## 40S ribosomal protein S18 (ROHU_027140), Labeo rohita [A0A498MD37]

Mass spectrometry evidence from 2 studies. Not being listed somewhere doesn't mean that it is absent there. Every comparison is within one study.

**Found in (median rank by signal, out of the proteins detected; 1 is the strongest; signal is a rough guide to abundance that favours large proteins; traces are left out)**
kidney (Labeo rohita with Edwardsiella tarda); #220 of 660 (1 study)
intestine; #440 of 2000 (1 study)
kidney; #370 of 820 (1 study)